**Mus musculus Rufy2 (RUN and FYVE domain-containing protein 2) [Q8R4C2]**

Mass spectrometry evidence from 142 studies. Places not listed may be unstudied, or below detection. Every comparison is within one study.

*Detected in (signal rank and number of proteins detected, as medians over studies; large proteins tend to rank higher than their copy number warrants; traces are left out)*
cortical GFP-negative cells: rank 770 of 3900 (2 studies, 360 to 1200)
mini-oocytes: rank 1600 of 6000 (1 study)
astrocytes: rank 1800 of 6800 (2 studies, 1600 to 2000)
primary neurons: rank 2100 of 9200 (1 study)
thalamus: rank 2500 of 8800 (1 study)
dorsal root ganglion: rank 2400 of 7900 (3 studies, 2100 to 3000)
cultured hippocampal neurons: rank 1800 of 4400 (1 study)
nucleus pulposus: rank 1800 of 4300 (1 study)
sciatic nerve: rank 2400 of 6800 (2 studies, 1900 to 2900)
MIN6 cells: rank 2700 of 8300 (1 study)
fibroblasts: rank 2600 of 7900 (1 study)
hepatoma cells: rank 2800 of 8600 (1 study)
bone marrow-derived macrophages: rank 2500 of 6200 (5 studies, 2200 to 3500)
spinal cord neural stem cells: rank 2400 of 5400 (1 study)
spinal cord stem cell cultures: rank 2400 of 4900 (1 study)
striatum: rank 2900 of 7200 (4 studies, 1600 to 3200)
podocytes: rank 3000 of 7400 (1 study)
NIH-3T3 cells: rank 3000 of 6800 (1 study)
hippocampal neurons: rank 3100 of 7300 (2 studies, 2600 to 3600)
pancreatic islets: rank 3000 of 7200 (4 studies, 1600 to 3200)
cortical neurons: rank 2900 of 6500 (4 studies, 1800 to 4100)
midbrain: rank 2600 of 5100 (1 study)
N9 microglia: rank 2900 of 6300 (1 study)
Hoxb8-derived macrophages: rank 2600 of 5100 (2 studies, 2600 to 2700)
B16-F10 cells: rank 3200 of 7400 (1 study)
cortical astrocytes: rank 3100 of 6500 (1 study)
hippocampus: rank 3200 of 6700 (12 studies, middle half 2600 to 3500)
MH22a cells: rank 3100 of 6300 (1 study)
C2C12 cells: rank 3100 of 6100 (2 studies, 2600 to 3500)
brain: rank 3300 of 6900 (15 studies, middle half 2400 to 3900)
full-grown oocytes: rank 2600 of 4200 (1 study)
dentate gyrus: rank 2800 of 4700 (1 study)
cerebellum: rank 3400 of 6900 (3 studies, 2500 to 4800)
microglia: rank 3400 of 6800 (2 studies, 2000 to 4800)
glomeruli: rank 4100 of 9700 (1 study)
kidney: rank 3800 of 8100 (2 studies, 3600 to 3900)
prefrontal cortex: rank 3300 of 6300 (2 studies, 2400 to 4200)
ML-1 cells: rank 3500 of 7000 (1 study)
cortex: rank 3500 of 6700 (1 study)
skin fibroblasts: rank 3100 of 5400 (1 study)
cerebral cortex: rank 3600 of 7100 (4 studies, 2500 to 4100)
E0771 cells: rank 3400 of 6000 (1 study)
NSC-34 cells: rank 3600 of 6300 (1 study)
forebrain: rank 3900 of 7600 (1 study)
gastric epithelial cells: rank 3000 of 4400 (1 study)
forebrain excitatory neurons: rank 3100 of 4700 (1 study)
Neuro-2a cells: rank 4000 of 7200 (2 studies, 3700 to 4200)
peritoneal macrophages: rank 3900 of 6800 (1 study)
hypothalamus: rank 3900 of 6700 (4 studies, 3300 to 4400)
stomach: rank 4100 of 7100 (1 study)
mammary xenograft tumor (Homo sapiens with Mus musculus): rank 4400 of 8100 (1 study)
testis: rank 4900 of 9600 (2 studies, 4400 to 5300)
B16 cells: rank 3700 of 5600 (1 study)
tenocytes: rank 4000 of 6200 (1 study)
liver sinusoidal endothelial cells: rank 4100 of 6500 (1 study)
liver: rank 4400 of 7600 (4 studies, 3700 to 4800)
thymus: rank 4500 of 8000 (1 study)
retina: rank 4400 of 7500 (2 studies, 4400 to 4500)
mIMCD3 cells: rank 3800 of 5500 (1 study)
kidney tubules: rank 4000 of 6100 (2 studies, 3800 to 4200)
embryonic fibroblasts: rank 4500 of 7700 (7 studies, 3600 to 5400)
lung: rank 4300 of 7000 (5 studies, 2900 to 6400)
thoracic aorta: rank 4700 of 7900 (1 study)
BV-2 cells: rank 4400 of 7100 (2 studies, 4100 to 4700)
embryonic stem cells: rank 4700 of 7200 (1 study)
subcutaneous adipose tissue: rank 5200 of 8700 (1 study)
lung fibroblasts: rank 4700 of 7100 (1 study)
brain endothelial cells: rank 4800 of 7200 (1 study)
cultured microglia: rank 4700 of 7000 (1 study)
visceral adipose tissue: rank 5300 of 8700 (1 study)
CD4+ T cells: rank 4900 of 7100 (1 study)
Hepa 1-6 cells: rank 5200 of 7800 (1 study)
spinal cord macrophages: rank 5400 of 8400 (1 study)
spleen: rank 5300 of 7800 (2 studies, 4500 to 6100)
brown adipose tissue: rank 5400 of 7900 (1 study)
IMG microglial cells: rank 5600 of 8100 (1 study)

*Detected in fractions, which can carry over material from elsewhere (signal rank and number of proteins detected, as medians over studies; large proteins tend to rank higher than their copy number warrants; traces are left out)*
striatum, synaptosomes: rank 1600 of 7800 (1 study)

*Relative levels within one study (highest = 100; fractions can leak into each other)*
brain 100, kidney 55, liver 36
sciatic nerve 100, dorsal root ganglion 87, dorsal spinal cord 64
fractions of neural stem cells: cytosol 100, whole 50, nucleus 11

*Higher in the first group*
Clpp knockout vs control, both with non-targeting siRNA, in immortalized mouse embryonic fibroblasts: quantified only in CLPP KO (n=3)
ethanol vs untreated, in wild-type cells, in mouse kidney medullary (KM) cells: quantified only in WT EtOH (n=3)
hepatocyte Tsc1 knockout with RagA GTP vs wild type, in livers of adult female mice after 24 h fasting: 1.3× (n=4)
4F mini-oocytes (day 21) vs in vivo fully grown oocytes, in oocyte-like cells (mini-oocytes) induced in culture from mouse embryonic stem cells vs fully grown oocytes collected from ovaries of mice: 4× (n=3)
8F mini-oocytes (day 21) vs in vivo fully grown oocytes, in oocyte-like cells (mini-oocytes) induced in culture from mouse embryonic stem cells vs fully grown oocytes collected from ovaries of mice: 2.7× (n=3)
postnatal day 15 vs day 10, in oocytes isolated from mouse ovaries: 2.4× (n=6)
beta-cell Vps41 knockout vs floxed control, in pancreatic islets of female mice: 1.8× (n=3)

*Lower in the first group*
LPS and IL-4 (24 h) vs naive, in CD19+ B cells sorted from lymph nodes of adult C57BL/6 mice: 3.6× (n=3)
anti-CD40 + IL-4 (40 h) vs naive, in B cells purified from lymph nodes of adult C57BL/6 mice: 7.9× (n=3)
anti-IgM (40 h) vs naive, in B cells purified from lymph nodes of adult C57BL/6 mice: 5.9× (n=3)
anti-IgM + anti-CD40 (40 h) vs naive, in B cells purified from lymph nodes of adult C57BL/6 mice: quantified only in naive (n=3)
anti-IgM + anti-CD40 + IL-4 (40 h) vs naive, in B cells purified from lymph nodes of adult C57BL/6 mice: quantified only in naive (n=3)
anti-IgM + IL-4 (40 h) vs naive, in B cells purified from lymph nodes of adult C57BL/6 mice: quantified only in naive (n=3)
wild-type C. rodentium-attached cells (6 dpi) vs uninfected, in EpCAM+ colonic epithelial cells sorted from distal colon of C57BL/6 mice: 1.7× (n=3)
CRM12 C. rodentium-attached cells (6 dpi) vs uninfected, in EpCAM+ colonic epithelial cells sorted from distal colon of C57BL/6 mice: 1.6× (n=3)
Lonp1 siRNA knockdown vs non-targeting siRNA, both in Clpp knockout cells, in immortalized mouse embryonic fibroblasts: quantified only in CLPP KO (n=3)
medium from Atg7 knockout adipocytes vs medium from wild type adipocytes, both on high-fat diet, in medium conditioned for 24 h by gonadal white adipose tissue adipocytes from high-fat-diet-fed mice: 3.5× (n=4)
Lrrc58 siRNA B vs scramble siRNA, in primary hepatocytes isolated from mouse liver, cultured: 1.4× (n=5)
CDAHFD vs regular chow, in liver of mice: 1.5× (n=6)
IgE, IL-4 and IL-33 vs untreated, in cultured primary mouse mast cells: 1.6× (n=4)
osmotic stress (sucrose 450 mosm/L, 24 h) vs control medium, both Bpgm knockdown, in mouse embryonic fibroblast (MEF) cells: 2.8× (n=5)

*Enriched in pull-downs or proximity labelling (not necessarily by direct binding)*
TGOLN BioID pull-down vs luciferase BioID control, in BioID streptavidin pull-downs from cultured mouse cortical neurons: 2.1× (n=3)
Advillin-Cre TurboID vs Cre-negative control, both given biotin water, in streptavidin pull-downs from L3-L5 dorsal root ganglia of adult mice fed biotin water: 4.8× (n=8)
Advillin-Cre TurboID vs Cre-negative control, both given biotin water, in streptavidin pull-downs from plantar paw skin of adult mice fed biotin water: quantified only in TurboID peripheral terminals (n=9)
Anxa1-Cre APEX2 pull-down vs Cre-negative control, Lrrk2 G2019S vehicle, in streptavidin pull-downs of APEX2-biotinylated proteins from the substantia nigra pars compacta of adult mice with Anxa1-Cre-targeted dopamine neurons: quantified only in G2019S vehicle (n=3)

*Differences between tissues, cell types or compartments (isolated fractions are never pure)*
GFP-positive interneurons vs GFP-negative cells, both from sham mice, in Mus musculus: 9.8× lower (n=6)
GFP-positive interneurons vs GFP-negative cells, both sham, in Mus musculus: 4.6× lower (n=6)
cTECs vs mTECs, in Mus musculus: 1.4× higher (n=3)
kidney vs brain, in Mus musculus: 1.8× lower (n=2)
liver vs brain, in Mus musculus: 2.8× lower (n=2)
nucleus vs whole cell input, in mouse neural stem cells: 4.2× lower (n=4)
nucleus vs cytosol, in mouse neural stem cells: 8.4× lower (n=4)